## SDH2, Succinate dehydrogenase [ubiquinone] iron-sulfur subunit, mitochondrial, Candida albicans

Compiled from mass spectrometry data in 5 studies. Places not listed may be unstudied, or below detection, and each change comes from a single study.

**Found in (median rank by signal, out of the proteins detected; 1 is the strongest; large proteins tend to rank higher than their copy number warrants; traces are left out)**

- cultured cells  no. 500 of 3600 (3 studies, 190 to 660)
- bone marrow-derived macrophages (Mus musculus with Candida albicans)  no. 1000 of 9300 (1 study)

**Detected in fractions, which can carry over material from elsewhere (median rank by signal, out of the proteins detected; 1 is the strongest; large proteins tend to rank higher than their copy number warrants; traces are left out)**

- cultured cells, mitochondria  no. 66 of 2000 (1 study)